FOXI3, Forkhead box protein I3 in Homo sapiens [A8MTJ6]

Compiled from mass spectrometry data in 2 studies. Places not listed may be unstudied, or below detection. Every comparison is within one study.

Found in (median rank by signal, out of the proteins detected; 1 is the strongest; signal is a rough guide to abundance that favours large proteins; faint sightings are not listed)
  trophectoderm-like cells	no. 2800 of 8600 (1 study)

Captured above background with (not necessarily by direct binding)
  EGFP-MAST1 truncation mast27 pull-down vs EGFP alone, in GFP-Trap pull-downs from human HEK293 cells overexpressing EGFP-tagged constructs: quantified only in MAST1 trunc 27 (n=3)
  EGFP-MAST1 truncation mast116 pull-down vs EGFP alone, in GFP-Trap pull-downs from human HEK293 cells overexpressing EGFP-tagged constructs: quantified only in MAST1 trunc 116 (n=3)
  EGFP-MAST1 truncation mast168 pull-down vs EGFP alone, in GFP-Trap pull-downs from human HEK293 cells overexpressing EGFP-tagged constructs: quantified only in MAST1 trunc 168 (n=3)